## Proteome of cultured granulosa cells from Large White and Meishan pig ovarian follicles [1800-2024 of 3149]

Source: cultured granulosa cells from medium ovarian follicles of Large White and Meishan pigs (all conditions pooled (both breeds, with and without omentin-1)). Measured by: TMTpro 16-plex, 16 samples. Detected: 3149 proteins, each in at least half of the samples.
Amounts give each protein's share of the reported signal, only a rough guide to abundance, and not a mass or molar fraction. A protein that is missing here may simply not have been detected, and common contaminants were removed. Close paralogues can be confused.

| Rank | Gene name | Protein name | Amount (ppm) |
| --- | --- | --- | --- |
| 1800 | KIT | Mast/stem cell growth factor receptor Kit | 110 |
| 1801 | GMDS | GDP-mannose 4,6-dehydratase | 110 |
| 1802 | NDUFAF7 | Protein arginine methyltransferase NDUFAF7 | 110 |
| 1803 | XPNPEP1 | X-prolyl aminopeptidase 1 | 110 |
| 1804 | BZW2 | eIF5-mimic protein 1 | 110 |
| 1805 | LYRM9 | LYR motif-containing protein 9 | 110 |
| 1806 | TMEM87A | Transmembrane protein 87A | 110 |
| 1807 | MACROD1 | Mono-ADP ribosylhydrolase 1 | 110 |
| 1808 | KPNA3 | Importin subunit alpha | 110 |
| 1809 | TOLLIP | Toll interacting protein | 110 |
| 1810 | ZCCHC17 | Zinc finger CCHC-type containing 17 | 110 |
| 1811 | PDGFRB | Platelet-derived growth factor receptor beta | 110 |
| 1812 | CLCC1 | Chloride channel CLIC-like protein 1 | 110 |
| 1813 | GPR108 | G protein-coupled receptor 108 | 110 |
| 1814 | AKAP17A | A-kinase anchoring protein 17A | 110 |
| 1815 | MPC2 | Mitochondrial pyruvate carrier | 110 |
| 1816 | KDELR1 | ER lumen protein-retaining receptor | 110 |
| 1817 | BEND3 | BEN domain containing 3 | 110 |
| 1818 | STAG2 | Cohesin subunit SA | 110 |
| 1819 | MTDH | Metadherin | 110 |
| 1820 | DPM3 | Dolichol-phosphate mannosyltransferase subunit 3 | 110 |
| 1821 | ATP2C1 | Calcium-transporting ATPase | 110 |
| 1822 | BLMH | Bleomycin hydrolase | 110 |
| 1823 | MSI2 | Musashi RNA binding protein 2 | 110 |
| 1824 | RXRG | Retinoic acid receptor RXR-gamma | 110 |
| 1825 | GYG1 | glycogenin glucosyltransferase | 110 |
| 1826 | IQGAP3 | IQ motif containing GTPase activating protein 3 | 110 |
| 1827 | KIFC1 | Kinesin-like protein | 110 |
| 1828 | POLD2 | DNA polymerase delta subunit 2 | 110 |
| 1829 | COASY | Bifunctional coenzyme A synthase | 110 |
| 1830 | INO80 | Chromatin-remodeling ATPase INO80 | 110 |
| 1831 | RDH14 | Retinol dehydrogenase 14 | 110 |
| 1832 | CYB5R1 | Cytochrome b5 reductase 1 | 110 |
| 1833 | TSFM | Elongation factor Ts, mitochondrial | 110 |
| 1834 | NDRG2 | Protein NDRG2 | 110 |
| 1835 | FADS6 | Fatty acid desaturase 6 | 110 |
| 1836 | LAMA2 | Laminin subunit alpha 2 | 100 |
| 1837 | EXOC4 | Exocyst complex component Sec8 | 100 |
| 1838 | CUL4A | Cullin 4A | 100 |
| 1839 | GARS1 | Glycine--tRNA ligase | 100 |
| 1840 | FBN1 | Fibrillin-1 | 100 |
| 1841 | MFN1 | Mitochondrial mitofusin 1 | 100 |
| 1842 | UTP11 | U3 small nucleolar RNA-associated protein 11 | 100 |
| 1843 | GLS | glutaminase | 100 |
| 1844 | RPL23A | Ribosomal protein L23a | 100 |
| 1845 | PSMB1 | Proteasome subunit beta | 100 |
| 1846 | PCIF1 | Phosphorylated CTD interacting factor 1 | 100 |
| 1847 | NES | Nestin | 100 |
| 1848 | CPNE1 | Copine 1 | 100 |
| 1849 | COL4A2 | Collagen type IV alpha 2 chain | 100 |
| 1850 | CRK | Adapter molecule crk | 100 |
| 1851 | CDS2 | Phosphatidate cytidylyltransferase | 100 |
| 1852 | EIF2S2 | Eukaryotic translation initiation factor 2 subunit 2 | 100 |
| 1853 | ARPC3 | Actin-related protein 2/3 complex subunit 3 | 100 |
| 1854 | SMAD2 | Mothers against decapentaplegic homolog | 100 |
| 1855 | RAB27B | small monomeric GTPase | 100 |
| 1856 | SH3GLB2 | Endophilin-B2 | 100 |
| 1857 | RHOT1 | Mitochondrial Rho GTPase | 100 |
| 1858 | SAA4 | Serum amyloid A-4 protein | 100 |
| 1859 | CNTFR | Ciliary neurotrophic factor receptor subunit alpha | 100 |
| 1860 | NDUFC2 | NADH dehydrogenase [ubiquinone] 1 subunit C2 | 100 |
| 1861 | CHD1 | DNA helicase | 100 |
| 1862 | BRK1 | BRICK1 subunit of SCAR/WAVE actin nucleating complex | 100 |
| 1863 | GPI | Glucose-6-phosphate isomerase | 100 |
| 1864 | SPG7 | Paraplegin | 100 |
| 1865 | TRIM25 | Tripartite motif containing 25 | 100 |
| 1866 | SLC16A1 | Monocarboxylate transporter 1 | 100 |
| 1867 | TBC1D15 | TBC1 domain family member 15 | 100 |
| 1868 | TMED4 | Transmembrane p24 trafficking protein 4 | 100 |
| 1869 | UGP2 | UTP--glucose-1-phosphate uridylyltransferase | 100 |
| 1870 | SSR1 | Translocon-associated protein subunit alpha | 100 |
| 1871 | WAPL | WAPL cohesin release factor | 100 |
| 1872 | DIS3L2 | DIS3-like exonuclease 2 | 100 |
| 1873 | SNX14 | Sorting nexin 14 | 100 |
| 1874 | SERINC1 | Serine incorporator 1 | 100 |
| 1875 | POSTN | Periostin | 100 |
| 1876 | NLRX1 | NLR family member X1 | 100 |
| 1877 | MIA3 | MIA SH3 domain ER export factor 3 | 100 |
| 1878 | PIGG | Phosphatidylinositol glycan anchor biosynthesis class G | 100 |
| 1879 | NPLOC4 | NPL4 homolog, ubiquitin recognition factor | 100 |
| 1880 | CAB39 | Calcium-binding protein 39 | 100 |
| 1881 | COPS4 | COP9 signalosome complex subunit 4 | 100 |
| 1882 | GLB1 | Beta-galactosidase | 100 |
| 1883 | RPL38 | Large ribosomal subunit protein eL38 | 100 |
| 1884 | SRSF5 | Serine and arginine rich splicing factor 5 | 100 |
| 1885 | NDUFV2 | NADH dehydrogenase [ubiquinone] flavoprotein 2, mitochondrial | 100 |
| 1886 | TUBA1A | Tubulin alpha chain | 100 |
| 1887 | COL18A1 | Collagen type XVIII alpha 1 chain | 99 |
| 1888 | PSMD8 | 26S proteasome non-ATPase regulatory subunit 8 | 99 |
| 1889 | GRB2 | Growth factor receptor bound protein 2 | 99 |
| 1890 | COL4A1 | Collagen type IV alpha 1 chain | 99 |
| 1891 | PARN | Poly(A)-specific ribonuclease PARN | 99 |
| 1892 | RPS15A | Small ribosomal subunit protein uS8 | 99 |
| 1893 | BAX | BCL2 associated X, apoptosis regulator | 99 |
| 1894 | COPS6 | COP9 signalosome complex subunit 6 | 99 |
| 1895 | SREK1 | Splicing regulatory glutamic acid and lysine rich protein 1 | 99 |
| 1896 | MRPS30 | 39S ribosomal protein S30, mitochondrial | 99 |
| 1897 | A0A8W4FHP1 | CD99 antigen | 99 |
| 1898 | ZMPSTE24 | CAAX prenyl protease | 98 |
| 1899 | RFC1 | Replication factor C subunit 1 | 98 |
| 1900 | NDUFS7 | NADH:ubiquinone oxidoreductase core subunit S7 | 98 |
| 1901 | ABCF3 | ATP binding cassette subfamily F member 3 | 98 |
| 1902 | ACY1 | Aminoacylase-1 | 98 |
| 1903 | H2AX | Histone H2A | 98 |
| 1904 | MTARC2 | Mitochondrial amidoxime reducing component 2 | 98 |
| 1905 | THOC6 | THO complex 6 | 98 |
| 1906 | DDX6 | RNA helicase | 98 |
| 1907 | INTS5 | Integrator complex subunit 5 | 98 |
| 1908 | AGPAT1 | 1-acyl-sn-glycerol-3-phosphate acyltransferase | 97 |
| 1909 | ZRANB2 | Zinc finger Ran-binding domain-containing protein 2 | 97 |
| 1910 | MCM3AP | Minichromosome maintenance complex component 3 associated protein | 97 |
| 1911 | TARS1 | threonine--tRNA ligase | 97 |
| 1912 | EIF3D | Eukaryotic translation initiation factor 3 subunit D | 97 |
| 1913 | SLC30A9 | Proton-coupled zinc antiporter SLC30A9, mitochondrial | 97 |
| 1914 | TCIRG1 | V-type proton ATPase subunit a | 96 |
| 1915 | SYVN1 | RING-type E3 ubiquitin transferase | 96 |
| 1916 | VRK2 | non-specific serine/threonine protein kinase | 96 |
| 1917 | ARL6IP5 | PRA1 family protein 3 | 96 |
| 1918 | SDC2 | Syndecan | 96 |
| 1919 | DNASE2 | Deoxyribonuclease-2-alpha | 96 |
| 1920 | ST3GAL1 | CMP-N-acetylneuraminate-beta-galactosamide-alpha-2,3-sialyltransferase 1 | 96 |
| 1921 | CLASP1 | Cytoplasmic linker associated protein 1 | 96 |
| 1922 | ARL8A | ADP ribosylation factor like GTPase 8A | 96 |
| 1923 | USP15 | Ubiquitin carboxyl-terminal hydrolase | 96 |
| 1924 | SFN | Stratifin | 96 |
| 1925 | CHP1 | Calcineurin B homologous protein 1 | 96 |
| 1926 | AGL | Glycogen debranching enzyme | 96 |
| 1927 | ERO1A | ERO1-like protein alpha | 96 |
| 1928 | PLCD1 | Phosphoinositide phospholipase C | 96 |
| 1929 | RHEB | GTP-binding protein Rheb | 96 |
| 1930 | DYNLL1 | Dynein light chain | 96 |
| 1931 | ASH2L | ASH2 like, histone lysine methyltransferase complex subunit | 96 |
| 1932 | EIF3E | Eukaryotic translation initiation factor 3 subunit E | 95 |
| 1933 | RAE1 | mRNA export factor | 95 |
| 1934 | TASOR | Transcription activation suppressor | 95 |
| 1935 | ATP6V0D1 | V-type proton ATPase subunit | 95 |
| 1936 | EDEM3 | alpha-1,2-Mannosidase | 95 |
| 1937 | XPO7 | Exportin 7 | 95 |
| 1938 | A0A8W4FKP8 | Ig-like domain-containing protein | 95 |
| 1939 | OLFML3 | Olfactomedin like 3 | 95 |
| 1940 | OS9 | Endoplasmic reticulum lectin | 94 |
| 1941 | PSMB3 | Proteasome subunit beta | 94 |
| 1942 | MAP1B | Microtubule associated protein 1B | 94 |
| 1943 | CYP1A1 | Cytochrome P450 1A | 94 |
| 1944 | ANKLE2 | Ankyrin repeat and LEM domain containing 2 | 94 |
| 1945 | SNRPF | Sm protein F | 94 |
| 1946 | TUSC3 | Tumor suppressor candidate 3 | 94 |
| 1947 | TUBA4A | Tubulin alpha chain | 94 |
| 1948 | RIOX1 | Bifunctional lysine-specific demethylase and histidyl-hydroxylase | 94 |
| 1949 | CTNNA1 | Catenin alpha 1 | 94 |
| 1950 | AHCTF1 | AT-hook containing transcription factor 1 | 94 |
| 1951 | CETN2 | Centrin 2 | 94 |
| 1952 | WFS1 | Wolframin ER transmembrane glycoprotein | 94 |
| 1953 | GPX8 | Glutathione peroxidase | 94 |
| 1954 | COQ3 | Ubiquinone biosynthesis O-methyltransferase, mitochondrial | 94 |
| 1955 | SEC61A2 | Protein transport protein Sec61 subunit alpha isoform 2 isoform a | 94 |
| 1956 | AHCYL1 | Adenosylhomocysteinase like 1 | 93 |
| 1957 | CERT1 | Ceramide transfer protein | 93 |
| 1958 | MTCH1 | Mitochondrial carrier 1 | 93 |
| 1959 | PRG4 | Proteoglycan 4 | 93 |
| 1960 | LPP | LIM domain containing preferred translocation partner in lipoma | 93 |
| 1961 | CORO1C | Coronin | 93 |
| 1962 | TMTC3 | dolichyl-phosphate-mannose--protein mannosyltransferase | 93 |
| 1963 | WDR46 | WD repeat domain 46 | 93 |
| 1964 | IGF1R | Tyrosine-protein kinase receptor | 93 |
| 1965 | AIP | AH receptor-interacting protein | 93 |
| 1966 | TBCB | Cytoskeleton-associated protein 1 | 93 |
| 1967 | CWC22 | Pre-mRNA-splicing factor CWC22 homolog | 93 |
| 1968 | ZFR | Zinc finger RNA-binding protein | 93 |
| 1969 | RPRD1B | Regulation of nuclear pre-mRNA domain-containing protein | 93 |
| 1970 | WDHD1 | WD repeat and HMG-box DNA binding protein 1 | 92 |
| 1971 | FARP1 | FERM, ARHGEF and pleckstrin domain-containing protein 1 | 92 |
| 1972 | AKT2 | non-specific serine/threonine protein kinase | 92 |
| 1973 | SORT1 | Sortilin 1 | 92 |
| 1974 | IGFBP6 | Insulin-like growth factor-binding protein 6 | 92 |
| 1975 | GNL1 | Guanine nucleotide-binding protein-like 1 | 92 |
| 1976 | SEMA4B | Semaphorin 4B | 92 |
| 1977 | NOSIP | Nitric oxide synthase-interacting protein | 92 |
| 1978 | ERG28 | Ergosterol biosynthesis 28 homolog | 92 |
| 1979 | PRPF4 | Pre-mRNA processing factor 4 | 92 |
| 1980 | ATP2B4 | Calcium-transporting ATPase | 92 |
| 1981 | KDM1A | Lysine-specific histone demethylase | 92 |
| 1982 | EIF3I | Eukaryotic translation initiation factor 3 subunit I | 92 |
| 1983 | NUP214 | Nuclear pore complex protein Nup214 isoform 2 | 91 |
| 1984 | EFNB2 | Ephrin B2 | 91 |
| 1985 | NXF1 | Nuclear RNA export factor 1 | 91 |
| 1986 | USP28 | Ubiquitin carboxyl-terminal hydrolase 28 isoform h | 91 |
| 1987 | LAMP1 | Lysosomal associated membrane protein 1 | 91 |
| 1988 | RANGAP1 | Ran GTPase activating protein 1 | 91 |
| 1989 | SPCS3 | Signal peptidase complex subunit 3 | 91 |
| 1990 | FAM98B | Family with sequence similarity 98 member B | 91 |
| 1991 | CPT2 | Carnitine O-palmitoyltransferase 2, mitochondrial | 91 |
| 1992 | CREM | cAMP responsive element modulator | 91 |
| 1993 | GLRX | Glutaredoxin-1 | 91 |
| 1994 | VBP1 | VHL binding protein 1 | 91 |
| 1995 | EIF4G3 | Eukaryotic translation initiation factor 4 gamma 3 | 91 |
| 1996 | SMAD4 | Mothers against decapentaplegic homolog 4 | 90 |
| 1997 | SCAP | Sterol regulatory element-binding protein cleavage-activating protein | 90 |
| 1998 | DPYD | Dihydropyrimidine dehydrogenase [NADP(+)] | 90 |
| 1999 | LCAT | Phosphatidylcholine-sterol acyltransferase | 90 |
| 2000 | MICAL1 | F-actin monooxygenase | 90 |
| 2001 | IGBP1 | Immunoglobulin binding protein 1 | 90 |
| 2002 | JMJD6 | Bifunctional arginine demethylase and lysyl-hydroxylase JMJD6 | 90 |
| 2003 | POGLUT2 | Protein O-glucosyltransferase 2 | 90 |
| 2004 | FERMT2 | FERM domain containing kindlin 2 | 90 |
| 2005 | TMEM259 | Membralin isoform 1 | 90 |
| 2006 | MPHOSPH10 | U3 small nucleolar ribonucleoprotein protein MPP10 | 90 |
| 2007 | SRR | L-serine ammonia-lyase | 89 |
| 2008 | NAA40 | N-alpha-acetyltransferase 40 | 89 |
| 2009 | TERF2IP | Telomeric repeat-binding factor 2-interacting protein 1 | 89 |
| 2010 | HAL | Histidine ammonia-lyase | 89 |
| 2011 | NAB2 | NGFI-A binding protein 2 | 89 |
| 2012 | ALDH1B1 | Aldehyde dehydrogenase X, mitochondrial | 89 |
| 2013 | EIF3G | Eukaryotic translation initiation factor 3 subunit G | 89 |
| 2014 | BUB3 | Mitotic checkpoint protein BUB3 | 89 |
| 2015 | PITHD1 | PITH domain containing 1 | 88 |
| 2016 | FXR2 | FMR1 autosomal homolog 2 | 88 |
| 2017 | PWWP3A | PWWP domain containing 3A, DNA repair factor | 88 |
| 2018 | YARS1 | Tyrosine--tRNA ligase | 88 |
| 2019 | PEA15 | Astrocytic phosphoprotein PEA-15 | 88 |
| 2020 | RPL26 | Large ribosomal subunit protein uL24 | 88 |
| 2021 | PTPA | Serine/threonine-protein phosphatase 2A activator | 88 |
| 2022 | INTS7 | Integrator complex subunit 7 | 88 |
| 2023 | CSPG4 | Chondroitin sulfate proteoglycan 4 | 88 |
| 2024 | LCLAT1 | 1-acylglycerol-3-phosphate O-acyltransferase 8 | 88 |